Engineered PKS strain QD27 versus control Streptomyces albus: proteome comparison

Streptomyces albus was engineered to express a modular polyketide synthase (PKS) made from the rimocidin loading module (RimA, RimB) and a terminal thioreductase, which releases the product as an aldehyde for conversion to diols, amino alcohols or hydroxy acids. Strain QD27 carries one such PKS design and is compared here with a control strain lacking the heterologous PKS.

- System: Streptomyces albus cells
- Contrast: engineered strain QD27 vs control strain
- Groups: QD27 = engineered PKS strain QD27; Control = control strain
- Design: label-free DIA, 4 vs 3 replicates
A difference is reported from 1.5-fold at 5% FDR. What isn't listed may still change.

Of 2113 proteins compared, 5 were higher and 29 lower in “QD27” than in “Control”.

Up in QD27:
gene,name,factor
RimA,,2800x
RimB,,700x
SSHG_00130,ABC transporter ATP-binding protein,6.6x
SSHG_02021,Uncharacterized protein,3.1x
SSHG_00577,PASTA domain-containing protein,2.2x

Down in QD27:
gene,protein,factor
SSHG_03119,Chaperone,69x
SSHG_04429,Uncharacterized protein,17x
SSHG_03855,Galactose-1-phosphate uridylyltransferase,16x
SSHG_04555,Uncharacterized protein,15x
SSHG_02343,Cold shock protein,12x
glpK,Glycerol kinase,3.2x
rplR,50S ribosomal protein L18,2.8x
hemH,Ferrochelatase,2.7x

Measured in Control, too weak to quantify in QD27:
gene name,name,replicates detected
SSHG_05302,Glycosyl hydrolase family 32,3/3
SSHG_00964,Transcriptional regulator,3/3
SSHG_05323,"TDP-4-keto-6-deoxy-glucose 3,4-isomerase",3/3
SSHG_01508,Uncharacterized protein,3/3
SSHG_05045,PRC-barrel domain-containing protein,3/3
SSHG_05301,Oligosaccharide/H+ symporter,3/3
SSHG_02093,Alpha/beta hydrolase fold-domain-containing protein,3/3
SSHG_05354,"dTDP-4-keto-6-deoxyhexose 3,5-epimerase",3/3
SSHG_05349,Acyl-CoA dehydrogenase domain-containing protein,3/3
SSHG_05345,Predicted protein,3/3
SSHG_01453,Dehydrogenase,3/3
SSHG_05351,Uncharacterized protein,3/3
SSHG_04906,Phosphocarrier protein hpr,3/3
SSHG_05814,Uncharacterized protein,3/3
SSHG_02384,Uncharacterized protein,3/3
SSHG_00975,"Cobyrinic acid a,c-diamide synthase",3/3
SSHG_04851,Uncharacterized protein,3/3
SSHG_02837,NAD-dependent epimerase/dehydratase,3/3
SSHG_02555,Uncharacterized protein,3/3
SSHG_01450,Uncharacterized protein,3/3
SSHG_03698,Uncharacterized protein,3/3

The heterologous PKS proteins RimA and RimB rise by hundreds- to thousands-fold, and a thioreductase is also detected. Several enzymes from a native deoxysugar biosynthesis cluster are not detected in QD27, and a cold shock protein and a chaperone fall sharply. Ribosomal proteins are modestly lower, which may reflect slower growth under the load of the large PKS; the strains were constructed separately, so strain-specific differences cannot be ruled out.